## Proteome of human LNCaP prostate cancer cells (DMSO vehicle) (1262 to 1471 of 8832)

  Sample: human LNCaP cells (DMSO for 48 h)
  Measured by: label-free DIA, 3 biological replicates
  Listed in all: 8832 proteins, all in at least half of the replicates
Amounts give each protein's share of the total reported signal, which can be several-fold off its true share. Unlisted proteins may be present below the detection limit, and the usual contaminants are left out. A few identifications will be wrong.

Transportin-2 (TNPO2) [O14787]: 0.018%; Synaptogyrin-2 (SYNGR2) [O43760]: 0.018%; N-terminal kinase-like protein (SCYL1) [Q96KG9]: 0.018%; Large ribosomal subunit protein uL22m (MRPL22) [Q9NWU5]: 0.018%; NADH dehydrogenase [ubiquinone] iron-sulfur protein 3, mitochondrial (NDUFS3) [O75489]: 0.018%; Phosphorylated adapter RNA export protein (PHAX) [Q9H814]: 0.018%; Armadillo repeat-containing X-linked protein 3 (ARMCX3) [Q9UH62]: 0.017%; Cysteine--tRNA ligase, cytoplasmic (CARS1) [P49589]: 0.017%; Protein transport protein Sec24D (SEC24D) [O94855]: 0.017%; GMP reductase 2 (GMPR2) [Q9P2T1]: 0.017%; Transcription elongation factor A protein 1 (TCEA1) [P23193]: 0.017%; Protein ZNRD2 (ZNRD2) [O60232]: 0.017%; Mitochondrial Rho GTPase 2 (RHOT2) [Q8IXI1]: 0.017%; NADH dehydrogenase [ubiquinone] 1 alpha subcomplex subunit 8 (NDUFA8) [P51970]: 0.017%; Tubulin-folding cofactor B (TBCB) [Q99426]: 0.017%; Pre-mRNA-processing factor 40 homolog A (PRPF40A) [O75400]: 0.017%; Calcium-binding protein 39 (CAB39) [Q9Y376]: 0.017%; Cytoskeleton-associated protein 4 (CKAP4) [Q07065]: 0.017%; Histone deacetylase 1 (HDAC1) [Q13547]: 0.017%; 2-oxoisovalerate dehydrogenase subunit alpha, mitochondrial (BCKDHA) [P12694]: 0.017%; NHL repeat-containing protein 2 (NHLRC2) [Q8NBF2]: 0.017%; Ribonuclease T2 (RNASET2) [O00584]: 0.017%; N-alpha-acetyltransferase 15, NatA auxiliary subunit (NAA15) [Q9BXJ9]: 0.017%; Thiosulfate sulfurtransferase (TST) [Q16762]: 0.017%; cAMP-dependent protein kinase type I-alpha regulatory subunit (PRKAR1A) [P10644]: 0.017%; Quinone oxidoreductase (CRYZ) [Q08257]: 0.017%; Protein mago nashi homolog 2 (MAGOHB) [Q96A72]: 0.017%; Tripeptidyl-peptidase 1 (TPP1) [O14773]: 0.017%; 3'(2'),5'-bisphosphate nucleotidase 1 (BPNT1) [O95861]: 0.017%.
Large ribosomal subunit protein uL14m (MRPL14) [Q6P1L8]: 0.017%; Bis(monoacylglycero)phosphate synthase CLN5 (CLN5) [O75503]: 0.017%; CTP synthase 1 (CTPS1) [P17812]: 0.017%; Exportin-5 (XPO5) [Q9HAV4]: 0.017%; U4/U6 small nuclear ribonucleoprotein Prp4 (PRPF4) [O43172]: 0.017%; Ribosome biogenesis protein BOP1 (BOP1) [Q14137]: 0.017%; AP-1 complex subunit gamma-like 2 (AP1G2) [O75843]: 0.017%; Tricarboxylate transport protein, mitochondrial (SLC25A1) [P53007]: 0.017%; Thiol S-methyltransferase TMT1A (TMT1A) [Q9H8H3]: 0.017%; 5'-nucleotidase domain-containing protein 1 (NT5DC1) [Q5TFE4]: 0.017%; U4/U6 small nuclear ribonucleoprotein Prp31 (PRPF31) [Q8WWY3]: 0.017%; Signal recognition particle subunit SRP72 (SRP72) [O76094]: 0.017%; Leukotriene A-4 hydrolase (LTA4H) [P09960]: 0.017%; Chromosome alignment-maintaining phosphoprotein 1 (CHAMP1) [Q96JM3]: 0.017%; Phosphoribosyl pyrophosphate synthase-associated protein 1 (PRPSAP1) [Q14558]: 0.017%; Actin-related protein 3 (ACTR3) [P61158]: 0.017%; Very-long-chain (3R)-3-hydroxyacyl-CoA dehydratase 3 (HACD3) [Q9P035]: 0.017%; Proteasome assembly chaperone 1 (PSMG1) [O95456]: 0.017%; Large ribosomal subunit protein mL39 (MRPL39) [Q9NYK5]: 0.017%; ATP synthase peripheral stalk subunit F6, mitochondrial (ATP5PF) [P18859]: 0.017%; Protein NDRG2 (NDRG2) [Q9UN36]: 0.017%; BolA-like protein 2 (BOLA2) [Q9H3K6]: 0.017%; Large ribosomal subunit protein mL44 (MRPL44) [Q9H9J2]: 0.017%; Syntaxin-binding protein 3 (STXBP3) [O00186]: 0.017%; AH receptor-interacting protein (AIP) [O00170]: 0.017%; Probable ATP-dependent RNA helicase DDX47 (DDX47) [Q9H0S4]: 0.016%; Large ribosomal subunit protein eL34 (RPL34) [P49207]: 0.016%; Palmitoyl-protein thioesterase 1 (PPT1) [P50897]: 0.016%; Aladin (AAAS) [Q9NRG9]: 0.016%.
Very-long-chain 3-oxoacyl-CoA reductase (HSD17B12) [Q53GQ0]: 0.016%; Isochorismatase domain-containing protein 1 (ISOC1) [Q96CN7]: 0.016%; Methionine--tRNA ligase, mitochondrial (MARS2) [Q96GW9]: 0.016%; Acetyl-CoA acetyltransferase, cytosolic (ACAT2) [Q9BWD1]: 0.016%; COP9 signalosome complex subunit 3 (COPS3) [Q9UNS2]: 0.016%; Adipocyte plasma membrane-associated protein (APMAP) [Q9HDC9]: 0.016%; Eukaryotic translation initiation factor 4E (EIF4E) [P06730]: 0.016%; Putative RNA-binding protein Luc7-like 2 (LUC7L2) [Q9Y383]: 0.016%; Serine hydroxymethyltransferase, cytosolic (SHMT1) [P34896]: 0.016%; Dynactin subunit 1 (DCTN1) [Q14203]: 0.016%; Lysosome-associated membrane glycoprotein 1 (LAMP1) [P11279]: 0.016%; Isocitrate dehydrogenase [NAD] subunit alpha, mitochondrial (IDH3A) [P50213]: 0.016%; Transmembrane emp24 domain-containing protein 9 (TMED9) [Q9BVK6]: 0.016%; Malectin (MLEC) [Q14165]: 0.016%; PC4 and SFRS1-interacting protein (PSIP1) [O75475]: 0.016%; Glutathione peroxidase 1 (GPX1) [P07203]: 0.016%; 2-oxoisovalerate dehydrogenase subunit beta, mitochondrial (BCKDHB) [P21953]: 0.016%; Adrenodoxin, mitochondrial (FDX1) [P10109]: 0.016%; Secretory carrier-associated membrane protein 3 (SCAMP3) [O14828]: 0.016%; Acireductone dioxygenase (ADI1) [Q9BV57]: 0.016%; Hsp70-binding protein 1 (HSPBP1) [Q9NZL4]: 0.016%; Periodic tryptophan protein 1 homolog (PWP1) [Q13610]: 0.016%; Branched-chain-amino-acid aminotransferase, mitochondrial (BCAT2) [O15382]: 0.016%; Metaxin-2 (MTX2) [O75431]: 0.016%; Copper transport protein ATOX1 (ATOX1) [O00244]: 0.016%; Large ribosomal subunit protein bL12m (MRPL12) [P52815]: 0.016%; UDP-glucuronosyltransferase 2B10 (UGT2B10) [P36537]: 0.016%; Delta(14)-sterol reductase TM7SF2 (TM7SF2) [O76062]: 0.016%; Pescadillo homolog (PES1) [O00541]: 0.016%.
Protein unc-119 homolog B (UNC119B) [A6NIH7]: 0.016%; GPI-anchor transamidase component PIGS (PIGS) [Q96S52]: 0.016%; V-type proton ATPase subunit d 1 (ATP6V0D1) [P61421]: 0.016%; Proteasome inhibitor PI31 subunit (PSMF1) [Q92530]: 0.016%; BRISC and BRCA1-A complex member 2 (BABAM2) [Q9NXR7]: 0.016%; Methylosome subunit pICln (CLNS1A) [P54105]: 0.016%; Protein phosphatase 1 regulatory subunit 14B (PPP1R14B) [Q96C90]: 0.016%; PHD finger-like domain-containing protein 5A (PHF5A) [Q7RTV0]: 0.016%; Pinin (PNN) [Q9H307]: 0.016%; Nardilysin (NRDC) [O43847]: 0.016%; SWI/SNF-related matrix-associated actin-dependent regulator of chromatin subfamily A member 4 (SMARCA4) [P51532]: 0.016%; Microtubule-associated protein RP/EB family member 1 (MAPRE1) [Q15691]: 0.016%; Vitamin K epoxide reductase complex subunit 1 (VKORC1) [Q9BQB6]: 0.016%; Adenylyl cyclase-associated protein 1 (CAP1) [Q01518]: 0.016%; Glutaminase kidney isoform, mitochondrial (GLS) [O94925]: 0.016%; Cleavage stimulation factor subunit 3 (CSTF3) [Q12996]: 0.016%; Tyrosine-protein kinase BAZ1B (BAZ1B) [Q9UIG0]: 0.016%; Signal peptidase complex subunit 2 (SPCS2) [Q15005]: 0.016%; Phosphoribosylformylglycinamidine synthase (PFAS) [O15067]: 0.016%; Peptidyl-prolyl cis-trans isomerase FKBP8 (FKBP8) [Q14318]: 0.016%; Dolichol-phosphate mannosyltransferase subunit 1 (DPM1) [O60762]: 0.016%; Heme oxygenase 2 (HMOX2) [P30519]: 0.016%; m-AAA protease-interacting protein 1, mitochondrial (MAIP1) [Q8WWC4]: 0.016%; Ras-related protein Rab-13 (RAB13) [P51153]: 0.016%; THO complex subunit 3 (THOC3) [Q96J01]: 0.016%; Replication factor C subunit 2 (RFC2) [P35250]: 0.016%; Queuine tRNA-ribosyltransferase catalytic subunit 1 (QTRT1) [Q9BXR0]: 0.016%; Hydroxyacylglutathione hydrolase, mitochondrial (HAGH) [Q16775]: 0.016%; Protein HGH1 homolog (HGH1) [Q9BTY7]: 0.016%.
Aldehyde dehydrogenase, mitochondrial (ALDH2) [P05091]: 0.016%; Protein NipSnap homolog 2 (NIPSNAP2) [O75323]: 0.016%; Thymidylate kinase (DTYMK) [P23919]: 0.016%; Procollagen galactosyltransferase 1 (COLGALT1) [Q8NBJ5]: 0.016%; THO complex subunit 1 (THOC1) [Q96FV9]: 0.016%; Alanyl-tRNA editing protein Aarsd1 (AARSD1) [Q9BTE6]: 0.016%; Methionine aminopeptidase 1 (METAP1) [P53582]: 0.015%; cAMP-dependent protein kinase catalytic subunit beta (PRKACB) [P22694]: 0.015%; SH3 domain-binding glutamic acid-rich-like protein 3 (SH3BGRL3) [Q9H299]: 0.015%; Peptidyl-prolyl cis-trans isomerase-like 1 (PPIL1) [Q9Y3C6]: 0.015%; Proteasome subunit beta type-3 (PSMB3) [P49720]: 0.015%; Cytotoxic granule associated RNA binding protein TIA1 (TIA1) [P31483]: 0.015%; E3 SUMO-protein ligase RanBP2 (RANBP2) [P49792]: 0.015%; Kinesin light chain 1 (KLC1) [Q07866]: 0.015%; Protein HID1 (HID1) [Q8IV36]: 0.015%; Nuclear pore complex protein Nup133 (NUP133) [Q8WUM0]: 0.015%; N-acetylgalactosamine kinase (GALK2) [Q01415]: 0.015%; RNA 3'-terminal phosphate cyclase (RTCA) [O00442]: 0.015%; Rab GDP dissociation inhibitor alpha (GDI1) [P31150]: 0.015%; AP-1 complex subunit mu-1 (AP1M1) [Q9BXS5]: 0.015%; Damage-control phosphatase ARMT1 (ARMT1) [Q9H993]: 0.015%; Serrate RNA effector molecule homolog (SRRT) [Q9BXP5]: 0.015%; Protein transport protein Sec61 subunit beta (SEC61B) [P60468]: 0.015%; Coatomer subunit gamma-2 (COPG2) [Q9UBF2]: 0.015%; Pyridoxal kinase (PDXK) [O00764]: 0.015%; Mitochondrial pyruvate carrier 2 (MPC2) [O95563]: 0.015%; DnaJ homolog subfamily B member 1 (DNAJB1) [P25685]: 0.015%; 28 kDa heat- and acid-stable phosphoprotein (PDAP1) [Q13442]: 0.015%; Amidophosphoribosyltransferase (PPAT) [Q06203]: 0.015%.
Cytochrome c1, heme protein, mitochondrial (CYC1) [P08574]: 0.015%; Large ribosomal subunit protein bL21m (MRPL21) [Q7Z2W9]: 0.015%; Ubiquitin carboxyl-terminal hydrolase 9X (USP9X) [Q93008]: 0.015%; Actin-like protein 6A (ACTL6A) [O96019]: 0.015%; Cadherin-1 (CDH1) [P12830]: 0.015%; Cathepsin Z (CTSZ) [Q9UBR2]: 0.015%; Sorting nexin-1 (SNX1) [Q13596]: 0.015%; Dual specificity mitogen-activated protein kinase kinase 2 (MAP2K2) [P36507]: 0.015%; Cytoplasmic dynein 1 light intermediate chain 1 (DYNC1LI1) [Q9Y6G9]: 0.015%; Dimethyladenosine transferase 2, mitochondrial (TFB2M) [Q9H5Q4]: 0.015%; mRNA turnover protein 4 homolog (MRTO4) [Q9UKD2]: 0.015%; Activity-dependent neuroprotector homeobox protein (ADNP) [Q9H2P0]: 0.015%; Adipose-secreted signaling protein (ADISSP) [Q9GZN8]: 0.015%; Neuroblast differentiation-associated protein AHNAK (AHNAK) [Q09666]: 0.015%; ATP synthase F(0) complex subunit 8 (MT-ATP8) [P03928]: 0.015%; Syntaxin-binding protein 2 (STXBP2) [Q15833]: 0.015%; 2-hydroxyacyl-CoA lyase 1 (HACL1) [Q9UJ83]: 0.015%; Mitochondrial antiviral-signaling protein (MAVS) [Q7Z434]: 0.015%; Melanoma-associated antigen 10 (MAGEA10) [P43363]: 0.015%; SWI/SNF complex subunit SMARCC2 (SMARCC2) [Q8TAQ2]: 0.015%; Thioredoxin-related transmembrane protein 1 (TMX1) [Q9H3N1]: 0.015%; Splicing factor 3A subunit 3 (SF3A3) [Q12874]: 0.015%; RNA-binding protein Raly (RALY) [Q9UKM9]: 0.015%; Ribonucleoside-diphosphate reductase subunit M2 (RRM2) [P31350]: 0.015%; C-terminal-binding protein 1 (CTBP1) [Q13363]: 0.015%; Mannose-P-dolichol utilization defect 1 protein (MPDU1) [O75352]: 0.015%; Tripeptidyl-peptidase 2 (TPP2) [P29144]: 0.015%; Kynurenine--oxoglutarate transaminase 3 (KYAT3) [Q6YP21]: 0.015%; ATP-binding cassette sub-family F member 2 (ABCF2) [Q9UG63]: 0.015%.
DnaJ homolog subfamily C member 11 (DNAJC11) [Q9NVH1]: 0.015%; ATP-binding cassette sub-family C member 4 (ABCC4) [O15439]: 0.015%; Large proline-rich protein BAG6 (BAG6) [P46379]: 0.015%; NADH dehydrogenase [ubiquinone] iron-sulfur protein 7, mitochondrial (NDUFS7) [O75251]: 0.015%; Ribosome biogenesis protein BMS1 homolog (BMS1) [Q14692]: 0.015%; Cathepsin B (CTSB) [P07858]: 0.015%; Nitric oxide synthase-interacting protein (NOSIP) [Q9Y314]: 0.015%; U2 small nuclear ribonucleoprotein B'' (SNRPB2) [P08579]: 0.015%; Nicastrin (NCSTN) [Q92542]: 0.015%; Acid ceramidase (ASAH1) [Q13510]: 0.015%; Delta-1-pyrroline-5-carboxylate dehydrogenase, mitochondrial (ALDH4A1) [P30038]: 0.015%; Testis-expressed protein 264 (TEX264) [Q9Y6I9]: 0.015%; Condensin complex subunit 1 (NCAPD2) [Q15021]: 0.015%; Nucleotide exchange factor SIL1 (SIL1) [Q9H173]: 0.015%; Putative protein-lysine deacylase ABHD14B (ABHD14B) [Q96IU4]: 0.015%; Small subunit processome component 20 homolog (UTP20) [O75691]: 0.014%; FAS-associated factor 1 (FAF1) [Q9UNN5]: 0.014%; RNA polymerase II-associated factor 1 homolog (PAF1) [Q8N7H5]: 0.014%; Splicing factor 45 (RBM17) [Q96I25]: 0.014%; Septin-7 (SEPTIN7) [Q16181]: 0.014%; Ribosome biogenesis protein WDR12 (WDR12) [Q9GZL7]: 0.014%; Ubiquitin-like-conjugating enzyme ATG3 (ATG3) [Q9NT62]: 0.014%; D-beta-hydroxybutyrate dehydrogenase, mitochondrial (BDH1) [Q02338]: 0.014%; V-type proton ATPase subunit H (ATP6V1H) [Q9UI12]: 0.014%; Probable ATP-dependent RNA helicase DDX56 (DDX56) [Q9NY93]: 0.014%; Small ribosomal subunit protein mS35 (MRPS35) [P82673]: 0.014%; ATP-dependent RNA helicase DDX19B (DDX19B) [Q9UMR2]: 0.014%; Endophilin-A2 (SH3GL1) [Q99961]: 0.014%; Small ribosomal subunit protein mS29 (DAP3) [P51398]: 0.014%.
Mitochondrial potassium channel (CCDC51) [Q96ER9]: 0.014%; CUGBP Elav-like family member 1 (CELF1) [Q92879]: 0.014%; Nucleolar protein 6 (NOL6) [Q9H6R4]: 0.014%; Glucosamine-6-phosphate deaminase 2 (GNPDA2) [Q8TDQ7]: 0.014%; Lipid droplet-associated hydrolase (LDAH) [Q9H6V9]: 0.014%; Phosducin-like protein 3 (PDCL3) [Q9H2J4]: 0.014%; NADH dehydrogenase [ubiquinone] iron-sulfur protein 5 (NDUFS5) [O43920]: 0.014%.